GCN5, Histone acetyltransferase GCN5, Saccharomyces cerevisiae

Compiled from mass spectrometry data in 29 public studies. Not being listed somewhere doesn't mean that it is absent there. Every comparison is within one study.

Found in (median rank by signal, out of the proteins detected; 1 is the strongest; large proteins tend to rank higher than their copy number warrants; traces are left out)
cultured cells  #2300 of 4000 (21 studies, middle half 1900 to 2800)

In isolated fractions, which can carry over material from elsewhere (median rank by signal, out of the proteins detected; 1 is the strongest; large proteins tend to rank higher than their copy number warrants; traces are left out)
cultured cells, chromatin  #600 of 4600 (1 study)
cultured cells, nucleus  #1000 of 3400 (1 study)

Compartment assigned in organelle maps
nucleus  yeast cells

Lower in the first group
42 °C for 30 min vs 25 °C, in soluble fraction of Saccharomyces cerevisiae cultures: 5.5-fold (n=6)
Zeocin vs untreated, in wild-type cells, in chromatin fraction of alpha-factor G1-arrested Saccharomyces cerevisiae cells: 1.6-fold (n=3)

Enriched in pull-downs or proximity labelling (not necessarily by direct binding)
Hsf1 pull-down vs negative control, both after heat shock, in immunoprecipitates from Saccharomyces cerevisiae cells: quantified only in Hsf1 heat shock (n=3)
EWS::FLI1-expressing cells vs empty plasmid cells, anti-EWSR1 pull-down, in anti-EWSR1 immunoprecipitates from Saccharomyces cerevisiae cells: 2-fold (n=3)

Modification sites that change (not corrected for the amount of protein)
T16 phosphorylation (Q03330): nitrogen starvation vs exponential growth, wild type, in Saccharomyces cerevisiae wild-type cells grown in synthetic dextrose complete medium: 1.7-fold higher (n=6)